Title: RO60 (Ro60, Y RNA binding protein), Sus scrofa [A0A287B6J4]

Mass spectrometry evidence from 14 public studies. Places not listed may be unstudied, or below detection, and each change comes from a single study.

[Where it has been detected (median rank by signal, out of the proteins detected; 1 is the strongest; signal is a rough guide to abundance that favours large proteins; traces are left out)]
  endometrium; no. 1000 of 5100 (1 study)
  distal colon; no. 810 of 3200 (1 study)
  artery; no. 690 of 2100 (1 study)
  lung; no. 1200 of 6100 (1 study)
  pancreas; no. 1300 of 6500 (2 studies, 1200 to 1400)
  proximal colon; no. 990 of 3500 (1 study)
  kidney; no. 1100 of 3300 (1 study)
  pancreatic ductal organoids; no. 1800 of 8300 (1 study)
  lung; no. 1400 of 4600 (1 study)
  cecum; no. 1300 of 3500 (1 study)
  duodenum; no. 1300 of 3500 (1 study)
  breast; no. 1200 of 2200 (1 study)
  stomach pylorus; no. 1400 of 3000 (1 study)
  cerebral cortex; no. 1800 of 4600 (1 study)
  liver; no. 2100 of 5600 (1 study)
  granulosa cells; no. 1500 of 3100 (1 study)
  caudate nucleus; no. 2000 of 5100 (1 study)
  stomach fundus; no. 1400 of 2400 (1 study)
  longissimus dorsi muscle; no. 2100 of 5100 (1 study)
  ileum; no. 1800 of 3300 (1 study)
  anterior pituitary cells; no. 2600 of 6400 (1 study)
  jejunum; no. 2000 of 3500 (1 study)

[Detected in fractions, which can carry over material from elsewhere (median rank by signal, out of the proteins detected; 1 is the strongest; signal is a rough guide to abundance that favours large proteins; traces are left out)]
  artery, decellularized extracellular matrix; no. 630 of 2400 (1 study)

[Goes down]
  6 months vs 0 months old, large-body Lijiang pigs — longissimus dorsi muscle of large-body Lijiang pigs — 2.3× (n=3)
  6 months vs 0 months old, small-body Lijiang pigs — longissimus dorsi muscle of small-body Lijiang pigs — 1.7× (n=3)